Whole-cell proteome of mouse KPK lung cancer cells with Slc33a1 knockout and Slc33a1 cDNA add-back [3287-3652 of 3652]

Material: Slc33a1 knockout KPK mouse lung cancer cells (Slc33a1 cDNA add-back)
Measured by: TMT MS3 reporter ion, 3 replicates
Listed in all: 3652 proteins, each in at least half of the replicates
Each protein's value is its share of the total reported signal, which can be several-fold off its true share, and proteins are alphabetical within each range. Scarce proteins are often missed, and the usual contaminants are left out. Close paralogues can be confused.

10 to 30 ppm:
Aatf Protein AATF
Abhd11 sn-1-specific diacylglycerol lipase ABHD11
Abhd17b Alpha/beta hydrolase domain-containing protein 17B
Acaa1b 3-ketoacyl-CoA thiolase B, peroxisomal
Acat3 Acetyl-Coenzyme A acetyltransferase 3
Acox3 Peroxisomal acyl-coenzyme A oxidase 3
Adck1 AarF domain-containing protein kinase 1
Add3 Gamma-adducin
Adipor1 Adiponectin receptor protein 1
Adprh ADP-ribosylhydrolase ARH1
Aff4 AF4/FMR2 family member 4
Agpat2 1-acyl-sn-glycerol-3-phosphate acyltransferase beta
Ahcyl2 Putative adenosylhomocysteinase 3
Aif1l Allograft inflammatory factor 1-like
Amacr Alpha-methylacyl-CoA racemase
Amfr E3 ubiquitin-protein ligase AMFR
Anapc7 Anaphase-promoting complex subunit 7
Angel2 Protein angel homolog 2
Ank3 Ankyrin-3
Ankrd50 Ankyrin repeat domain 50
Apeh Acylamino-acid-releasing enzyme
Arhgef12 Rho guanine nucleotide exchange factor 12
Arid4a AT-rich interactive domain-containing protein 4A
Arid4b AT-rich interactive domain-containing protein 4B
Ate1 Arginyl-tRNA--protein transferase 1
Atp11b Phospholipid-transporting ATPase IF
Atp11c Phospholipid-transporting ATPase
Atp6v1d V-type proton ATPase subunit D
B3galt6 Beta-1,3-galactosyltransferase 6
Babam1 BRISC and BRCA1-A complex member 1
Bag2 BAG family molecular chaperone regulator 2
Bet1l BET1-like protein
Bicd2 Protein bicaudal D homolog 2
Bltp2 Bridge-like lipid transfer protein family member 2
Bmi1 Polycomb complex protein BMI-1
Bms1 BMS1 homolog, ribosome assembly protein (Yeast)
Brd9 Bromodomain-containing protein 9
Bud31 Protein BUD31 homolog
Cacfd1 Calcium channel flower homolog
Cav2 Caveolin-2
Cbr4 3-oxoacyl-[acyl-carrier-protein] reductase
Ccn1 CCN family member 1
Cd2bp2 CD2 antigen cytoplasmic tail-binding protein 2
Cenpv Centromere protein V
Cep170 Centrosomal protein of 170 kDa
Chd6 Chromodomain-helicase-DNA-binding protein 6
Chid1 Chitinase domain-containing protein 1
Chrac1 Chromatin accessibility complex protein 1
Chtf18 Chromosome transmission fidelity protein 18 homolog
Chtop Chromatin target of PRMT1 protein
Cirbp Cold-inducible RNA-binding protein
Cmc1 COX assembly mitochondrial protein homolog
Cmtr2 Cap-specific mRNA (nucleoside-2'-O-)-methyltransferase 2
Cnnm3 Metal transporter CNNM3
Commd3 COMM domain-containing protein 3
Comtd1 Catechol O-methyltransferase domain-containing protein 1
Csf1 Macrophage colony-stimulating factor 1
Cth Cystathionine gamma-lyase
Cxxc1 CXXC-type zinc finger protein 1
Dcbld2 Discoidin, CUB and LCCL domain-containing protein 2
Ddx24 RNA helicase
Dgat1 Diacylglycerol O-acyltransferase 1
Dhrs4 Dehydrogenase/reductase SDR family member 4
Dhx29 ATP-dependent RNA helicase DHX29
Dhx37 DEAH (Asp-Glu-Ala-His) box polypeptide 37
Dip2b Disco-interacting protein 2 homolog B
Dlgap5 Disks large-associated protein 5
Dnajb14 DnaJ homolog subfamily B member 14
Dnttip1 Deoxynucleotidyltransferase terminal-interacting protein 1
Dock8 Dedicator of cytokinesis protein 8
Dus3l tRNA-dihydrouridine(47) synthase
Efemp2 EGF-containing fibulin-like extracellular matrix protein 2
Efnb1 Ephrin-B1
Enah Protein enabled homolog
Eogt EGF domain-specific O-linked N-acetylglucosamine transferase
Eps8l2 Epidermal growth factor receptor kinase substrate 8-like protein 2
Ero1b ERO1-like protein beta
Eva1b Protein eva-1 homolog B
Exog Nuclease EXOG, mitochondrial
Fam20b Glycosaminoglycan xylosylkinase
Fbln2 Fibulin-2
Fbxo38 F-box only protein 38
Fcho2 F-BAR domain only protein 2
Fgfr1op2 FGFR1 oncogene partner 2 homolog
Fkbp15 FK506-binding protein 15
Flad1 FAD synthase
Flot1 Flotillin-1
Flrt3 Leucine-rich repeat transmembrane protein FLRT3
Fmn1 Formin-1
Fosl1 Fos-related antigen 1
Foxk2 Forkhead box protein K2
Fryl FRY-like transcription coactivator
Ftsj1 tRNA (cytidine(32)/guanosine(34)-2'-O)-methyltransferase
Fyco1 FYVE and coiled-coil domain-containing protein 1
Gba2 Non-lysosomal glucosylceramidase
Gcc2 GRIP and coiled-coil domain-containing protein 2
Gcfc2 Intron Large complex component GCFC2
Ggh Gamma-glutamyl hydrolase
Git1 ARF GTPase-activating protein GIT1
Glmn Glomulin
Glmp Glycosylated lysosomal membrane protein
Glyr1 Glyoxylate reductase 1 homolog
Gm10320 Predicted pseudogene 10320
Gm13212 Predicted gene 13212
Gns N-acetylglucosamine-6-sulfatase
Gpkow G-patch domain and KOW motifs-containing protein
Gsk3b Glycogen synthase kinase-3 beta
Gtpbp3 tRNA modification GTPase GTPBP3, mitochondrial
H6pd GDH/6PGL endoplasmic bifunctional protein
Hdac6 Protein deacetylase HDAC6
Hnrnph1 Heterogeneous nuclear ribonucleoprotein H
Hsd17b7 3-keto-steroid reductase/17-beta-hydroxysteroid dehydrogenase 7
Hspg2 Basement membrane-specific heparan sulfate proteoglycan core protein
Iba57 Iron-sulfur cluster assembly factor IBA57, mitochondrial
Igfbp3 Insulin-like growth factor-binding protein 3
Ikbkg Inhibitor of kappaB kinase gamma
Ilvbl 2-hydroxyacyl-CoA lyase 2
Ints2 Integrator complex subunit 2
Itpr1 Inositol 1,4,5-trisphosphate-gated calcium channel ITPR1
Jagn1 Protein jagunal homolog 1
Jund Transcription factor JunD
Kidins220 Kinase D-interacting substrate 220
Kif16b Kinesin-like protein KIF16B
Kif1c Kinesin-like protein KIF1C
Kif21a Kinesin-like protein KIF21A
Kif23 Kinesin-like protein KIF23
Kif5a Kinesin heavy chain isoform 5A
Klc2 Kinesin light chain
Klhl9 Kelch-like protein 9
Kmt2d [Histone H3]-lysine(4) N-trimethyltransferase
Knop1 Lysine-rich nucleolar protein 1
Kti12 Protein KTI12 homolog
Lactb Serine beta-lactamase-like protein LACTB, mitochondrial
Lamtor2 Ragulator complex protein LAMTOR2
Larp4b La-related protein 4B
Lias Lipoyl synthase, mitochondrial
Lmf1 Lipase maturation factor 1
Lpcat1 Lysophosphatidylcholine acyltransferase 1
Lrch2 Leucine-rich repeat and calponin homology domain-containing protein 2
Lrrc41 Leucine-rich repeat-containing protein 41
Lrrc8a Volume-regulated anion channel subunit LRRC8A
Lsm12 Protein LSM12
Lsm14a Protein LSM14 homolog A
Lsm14b Protein LSM14 homolog B
Mad1l1 Mitotic spindle assembly checkpoint protein MAD1
Magi3 Membrane-associated guanylate kinase inverted 3
Map4k5 Mitogen-activated protein kinase kinase kinase kinase 5
Maz Myc-associated zinc finger protein
Mcfd2 Multiple coagulation factor deficiency protein 2 homolog
Med11 Mediator of RNA polymerase II transcription subunit 11
Med13 Mediator of RNA polymerase II transcription subunit 13
Med17 Mediator of RNA polymerase II transcription subunit 17
Med7 Mediator of RNA polymerase II transcription subunit 7
Men1 Menin
Mgrn1 E3 ubiquitin-protein ligase MGRN1
Miga2 Mitoguardin 2
Mmab Corrinoid adenosyltransferase MMAB
Mocs1 Molybdenum cofactor biosynthesis protein 1
Mospd2 Motile sperm domain-containing protein 2
Mrpl18 Large ribosomal subunit protein uL18m
Mrpl43 39S ribosomal protein L43, mitochondrial
Mrpl47 Large ribosomal subunit protein uL29m
Mrps18a 28S ribosomal protein S18a, mitochondrial
Mrps21 Small ribosomal subunit protein bS21m
Mterf3 Transcription termination factor 3, mitochondrial
Mtmr2 Phosphatidylinositol-3,5-bisphosphate 3-phosphatase MTMR2
Mto1 Protein MTO1 homolog, mitochondrial
Mtrfr Mitochondrial translation release factor in rescue
Mttp Microsomal triglyceride transfer protein large subunit
Myo18a Unconventional myosin-XVIIIa
Nars2 Asparaginyl-tRNA synthetase
Nbea Neurobeachin
Nbn Nibrin
Ncoa3 Nuclear receptor coactivator
Ncor1 Nuclear receptor corepressor 1
Ncor2 Nuclear receptor corepressor 2
Ndufaf3 NADH dehydrogenase [ubiquinone] 1 alpha subcomplex assembly factor 3
Ndufs5 NADH dehydrogenase [ubiquinone] iron-sulfur protein 5
Necap2 Adaptin ear-binding coat-associated protein 2
Nfix Nuclear factor 1
Ngly1 Peptide-N(4)-(N-acetyl-beta-glucosaminyl)asparagine amidase
Ngrn Neugrin
Nhlrc3 NHL repeat-containing protein 3
Nipsnap3b Protein NipSnap homolog 3B
Notch2 Neurogenic locus notch homolog protein 2
Npnt Nephronectin
Nradd Death domain-containing membrane protein NRADD
Nsun5 28S rRNA (cytosine-C(5))-methyltransferase
Nudt19 Acyl-coenzyme A diphosphatase NUDT19
Nutf2 Nuclear transport factor 2
Olfml2b Olfactomedin-like protein 2B
Opa3 Optic atrophy 3 protein homolog
Orc2 Origin recognition complex subunit 2
Osbpl8 Oxysterol-binding protein-related protein 8
Paip1 Polyadenylate-binding protein-interacting protein 1
Pam16 Mitochondrial import inner membrane translocase subunit TIM16
Pbrm1 Protein polybromo-1
Pbx3 Pre-B-cell leukemia transcription factor 3
Pccb Propionyl-CoA carboxylase beta chain, mitochondrial
Pdcd4 Programmed cell death protein 4
Pdcl3 Phosducin-like protein 3
Pdss2 All trans-polyprenyl-diphosphate synthase PDSS2
Pelo Protein pelota homolog
Pex13 Peroxisomal membrane protein PEX13
Pfkp ATP-dependent 6-phosphofructokinase
Pgm2 Phosphopentomutase
Pip4k2b Phosphatidylinositol 5-phosphate 4-kinase type-2 beta
Plpp3 Phospholipid phosphatase 3
Pnkd Probable hydrolase PNKD
Poglut3 Protein O-glucosyltransferase 3
Pola1 DNA polymerase alpha catalytic subunit
Polr2h DNA-directed RNA polymerases I, II, and III subunit RPABC3
Polrmt DNA-directed RNA polymerase, mitochondrial
Pomgnt1 Protein O-linked-mannose beta-1,2-N-acetylglucosaminyltransferase 1
Ppig Peptidyl-prolyl cis-trans isomerase G
Ppm1a Protein phosphatase 1A
Ppp2r5c Serine/threonine-protein phosphatase 2A 56 kDa regulatory subunit gamma isoform
Ppp4r1 Serine/threonine-protein phosphatase 4 regulatory subunit 1
Ppp5c Serine/threonine-protein phosphatase 5
Prcc Papillary Renal Cell carcinoma (Translocation-associated)
Prkra Interferon-inducible double-stranded RNA-dependent protein kinase activator A
Prl2c2 Prolactin-2C2
Prpf38b Pre-mRNA-splicing factor 38B
Prr12 Proline-rich protein 12
Psmb2 Proteasome subunit beta type-2
Psmd9 26S proteasome non-ATPase regulatory subunit 9
Ptbp2 Polypyrimidine tract-binding protein 2
Ptcd2 Pentatricopeptide repeat-containing protein 2, mitochondrial
Ptp4a2 Protein tyrosine phosphatase type IVA 2
Pum1 Pumilio homolog 1
Pus7 Pseudouridylate synthase 7 homolog
Pxdn Peroxidasin homolog
Pycr1 Pyrroline-5-carboxylate reductase 1, mitochondrial
Pyurf Protein preY, mitochondrial
Q9CQ90 Uncharacterized protein C9orf85 homolog
Q9CWU4 UPF0690 protein C1orf52 homolog
Rab22a Ras-related protein Rab-22A
Rab23 Ras-related protein Rab-23
Ranbp10 Ran-binding protein 10
Rasa3 Ras GTPase-activating protein 3
Rbfa Putative ribosome-binding factor A, mitochondrial
Rbm34 RNA-binding protein 34
Rbpms RNA-binding protein with multiple splicing
Rcor3 REST corepressor 3
Rhbdf1 Inactive rhomboid protein 1
Ric8a Chaperone Ric-8A
Rnaseh1 Ribonuclease H1
Rnf2 E3 ubiquitin-protein ligase RING2
Rnps1 RNA-binding protein with serine-rich domain 1
Rpap2 Putative RNA polymerase II subunit B1 CTD phosphatase Rpap2
Rpp40 Ribonuclease P protein subunit p40
Rptor Regulatory-associated protein of mTOR
Rragb Ras-related GTP-binding protein B
Rras Ras-related protein R-Ras
Rrp1b Ribosomal RNA processing protein 1 homolog B
Rsbn1 Lysine-specific demethylase 9
Rsf1 Remodeling and spacing factor 1
Saraf Store-operated calcium entry-associated regulatory factor
Scarf2 Scavenger receptor class F member 2
Sccpdh Saccharopine dehydrogenase-like oxidoreductase
Scd2 Stearoyl-CoA desaturase 2
Sco2 Protein SCO2 homolog, mitochondrial
Sdcbp Syntenin-1
Sdf2l1 Stromal cell-derived factor 2-like protein 1
Sec11a Signal peptidase complex catalytic subunit SEC11
Sec24d Sec24-related gene family, member D (S. cerevisiae)
Seh1l Nucleoporin SEH1
Selenos Selenoprotein S
Serpinb6b NK13
Setd1a Histone-lysine N-methyltransferase SETD1A
Sh3d19 SH3 domain-containing protein 19
Shroom2 Protein Shroom2
Sigmar1 Sigma non-opioid intracellular receptor 1
Slc12a6 Solute carrier family 12 member 6
Slc23a2 Solute carrier family 23 member 2
Slc25a20 Mitochondrial carnitine/acylcarnitine carrier protein
Slc27a4 Long-chain fatty acid transport protein 4
Slc39a14 Metal cation symporter ZIP14
Slc4a1ap Solute carrier family 4 (anion exchanger), member 1, adaptor protein
Slc5a6 Sodium-dependent multivitamin transporter
Smarcd3 SWI/SNF-related matrix-associated actin-dependent regulator of chromatin subfamily D member 3
Smg1 Serine/threonine-protein kinase SMG1
Smtn Smoothelin
Snw1 SNW domain-containing protein 1
Snx21 Sorting nexin-21
Specc1l Cytospin-A
Sppl2a Signal peptide peptidase-like 2A
Srsf10 Serine/arginine-rich splicing factor 10
Srsf9 Serine/arginine-rich splicing factor 9
Stk4 Serine/threonine-protein kinase 4
Strbp Spermatid perinuclear RNA-binding protein
Strn4 Striatin-4
Stx16 Syntaxin-16
Stx2 Syntaxin-2
Stx4 Syntaxin-4
Sumf2 Inactive C-alpha-formylglycine-generating enzyme 2
Swap70 Switch-associated protein 70
Synj1 Phosphoinositide 5-phosphatase
Taco1 Translational activator of cytochrome c oxidase 1
Taf5l TAF5-like RNA polymerase II p300/CBP-associated factor-associated factor 65 kDa subunit 5L
Tanc1 Protein TANC1
Tbc1d10a TBC1 domain family member 10A
Tbl1xr1 F-box-like/WD repeat-containing protein TBL1XR1
Terf2ip Telomeric repeat-binding factor 2-interacting protein 1
Tex2 Testis-expressed protein 2
Tfb2m Dimethyladenosine transferase 2, mitochondrial
Thnsl1 Threonine synthase-like 1
Thoc2 THO complex subunit 2
Tia1 Cytotoxic granule associated RNA binding protein TIA1
Timm17b Mitochondrial import inner membrane translocase subunit Tim17-B
Timm21 Mitochondrial import inner membrane translocase subunit Tim21
Timm29 Mitochondrial import inner membrane translocase subunit Tim29
Timp2 Metalloproteinase inhibitor 2
Tjap1 Tight junction-associated protein 1
Tmcc3 Transmembrane and coiled-coil domain protein 3
Tmed1 Transmembrane emp24 domain-containing protein 1
Tmem11 Transmembrane protein 11, mitochondrial
Tmem14c Transmembrane protein 14C
Tmem168 Transmembrane protein 168
Tmem209 Transmembrane protein 209
Tmem245 Transmembrane protein 245
Tmem30a Cell cycle control protein 50A
Tmem98 Transmembrane protein 98
Tmub1 Transmembrane and ubiquitin-like domain-containing protein 1
Tnfaip8 Tumor necrosis factor alpha-induced protein 8
Topbp1 DNA topoisomerase 2-binding protein 1
Tra2a Transformer-2 protein homolog alpha
Tra2b Transformer-2 protein homolog beta
Trabd TraB domain-containing protein
Trappc12 Trafficking protein particle complex subunit 12
Trim56 E3 ubiquitin-protein ligase TRIM56
Trip6 Thyroid receptor-interacting protein 6
Trmt2a tRNA (uracil-5-)-methyltransferase homolog A
Ttc39b Tetratricopeptide repeat protein 39B
Ttyh3 Protein tweety homolog 3
Tut7 Terminal uridylyltransferase 7
Txndc15 Thioredoxin domain-containing protein 15
Txnl4a Thioredoxin-like protein 4A
Txnrd2 Thioredoxin-disulfide reductase
Ube4a Ubiquitin conjugation factor E4 A
Ubtd2 Ubiquitin domain-containing protein 2
Uchl3 Ubiquitin carboxyl-terminal hydrolase
Upf3b UPF3 regulator of nonsense transcripts homolog B (yeast)
Usp16 Ubiquitin carboxyl-terminal hydrolase 16
Usp30 Ubiquitin carboxyl-terminal hydrolase 30
Uxs1 UDP-glucuronic acid decarboxylase 1
Vill Villin-like protein
Vps39 Vam6/Vps39-like protein
Vps72 Vacuolar protein sorting-associated protein 72 homolog
Wdr11 WD repeat-containing protein 11
Wls Protein wntless homolog
Xpr1 Solute carrier family 53 member 1
Yipf5 Protein YIPF5
Zdhhc20 Palmitoyltransferase ZDHHC20
Zdhhc6 Palmitoyltransferase ZDHHC6
Znf148 Zinc finger protein 148
Znf706 Zinc finger protein 706
Znf800 Zinc finger protein 800
Znhit6 Box C/D snoRNA protein 1

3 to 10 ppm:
Afap1 Actin filament-associated protein 1
Col5a1 Collagen alpha-1(V) chain
Eif4g3 Eukaryotic translation initiation factor 4 gamma 3
Ern1 Serine/threonine-protein kinase/endoribonuclease IRE1
Nsd2 Histone-lysine N-methyltransferase NSD2
Sema3c Semaphorin-3C
Snx8 Sorting nexin-8